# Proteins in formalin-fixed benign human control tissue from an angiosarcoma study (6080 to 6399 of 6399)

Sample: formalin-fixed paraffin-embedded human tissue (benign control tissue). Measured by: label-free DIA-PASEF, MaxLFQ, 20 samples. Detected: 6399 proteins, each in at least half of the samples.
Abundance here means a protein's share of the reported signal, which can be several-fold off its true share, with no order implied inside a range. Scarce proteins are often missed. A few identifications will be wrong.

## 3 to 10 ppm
AAR2
ABCC9
ABLIM3
ACTR5
ACTR8
ADAMTS5
ADGRL2
AKTIP
ALKBH4
ALOX15B
ANAPC10
ANKH
ANKRD27
ANKRD50
AP4B1
AP5B1
AP5S1
ARHGAP5
ARMC9
AS3MT
ATF7
ATF7IP
AVEN
BBS2
BCKDHB
BLOC1S2
BLTP3A
BMI1
BMX
C19orf47
C2orf49
C3orf38
CACUL1
CAMSAP1
CARNMT1
CBLL1
CBX4
CCDC137
CCDC8
CD300A
CDC42EP5
CFAP298
CFAP410
CLCN3
CLCN6
CLEC16A
CLMN
CMIP
CNOT8
COMMD1
COQ3
COX15
CPTP
CTDSPL
DCTPP1
DCUN1D3
DDX10
DENND4A
DENND6A
DFFB
DGKQ
DHRS13
DHRSX
DHX32
DHX40
DIPK1A
DPY19L4
DSE
EBAG9
ECM2
ECSIT
EFCAB14
EIF1AD
ELP4
ELP5
EMSY
EPB41L5
ERCC5
ERCC6
ERI1
EXOC6
F7
FBXO2
FBXO30
FCF1
FGD3
FHIP1B
FMO4
FOSL2
FXN
GAS2L1
GEMIN8
GIPC2
GIPC3
GMEB1
GOLGA1
GP6
GPAT3
GPT
GTF2E2
GTF2H1
GTF2H3
GTPBP10
GTPBP6
HDAC3
HECW2
HERC1
HGF
HIF1AN
HIRA
HMCES
HOXD8
HPS5
IFI44
IFT122
IFT140
IGHMBP2
IGKV2-40/IGKV2D-40
INO80
INTS2
IRF5
IRS1
ISCA1
ITFG1
ITPRIPL2
KALRN
KDELR1
KIAA0513
KIN
KLHL13
L3MBTL2
LDHD
LENG9
LILRA6
LIMK1
LLGL2
LRMDA
LRP10
LZTR1
MACO1
MAN2A2
MAP3K5
MAP3K6
MAP4K2
MAPK8
MAPKAP1
MARS2
MCFD2
MED30
METTL15
METTL5
MICALL2
MINDY3
MMP19
MRPL42
MRPL49
MRPS30
MS4A6A
MSL2
MSMO1
MTHFS
MTHFSD
MTSS1
MYO5C
MZT2B
NAA16
NDUFAF5
NEIL2
NEK1
NGDN
NPM3
NPR2
NRDE2
NSD3
NUDT18
OGFRL1
ORC3
ORC4
OSBP2
OXSM
P2RX7
PAN2
PCDH7
PDE4D
PGAP1
PHACTR4
PHF1
PHF8
PHKA1
PHLDA3
PI4K2B
PIGN
PIK3C2B
PLAUR
PLCB4
PLEKHA7
PLEKHG3
PLPP6
POLD3
POLG2
POLR3E
PPP1R11
PRKCI
PRORP
PSMG3
PTAR1
PTPN14
PTRH1
QRSL1
RAB37
RAB3C
RABEPK
RABL2B
RAPGEF6
RBMS2
REEP4
RFX5
RIPK3
RNF11
RNF114
ROR2
RPS6KB2
RSBN1
RTL8C
S100B
SACS
SBSPON
SCARF2
SEMA4B
SENP7
SEPHS2
SETX
SFXN2
SFXN4
SFXN5
SGF29
SH3BP4
SLC16A7
SLC2A4
SLC2A5
SLC30A6
SLC4A7
SMOC1
SNIP1
SNX14
SP110
SRFBP1
SRGAP1
STK11
STRADA
STX2
SULF1
TACC2
TBC1D20
TBC1D8B
TBC1D9
TBPL1
TEAD3
TFB1M
TFEB
TFPT
TGFBR3
TGS1
TJAP1
TLR3
TMEM223
TNIP2
TNRC6B
TP53BP2
TSPAN14
TTC21B
TTC33
TTC39C
TTI2
TYW5
UBAP2
UIMC1
UNC93B1
UNK
URM1
USP34
VANGL1
VTI1A
WBP4
WDR4
WDR54
YEATS2
YJU2
ZBED1
ZEB1
ZFAND1
ZKSCAN1
ZNF362

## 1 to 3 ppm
ACP6
ARFRP1
ASXL2
CDK14
DBH
DGAT1
DUS1L
EPC1
IGF1R
KAT5
LRRK2
NHEJ1
OSGEPL1
PIK3R2
PLCXD3
RAB20
SCD5
SIRT1
SLC35B1
SRR
TBC1D7
TUSC1
TXNDC16
WASH6P
WDR24
ZNF316
ZNF800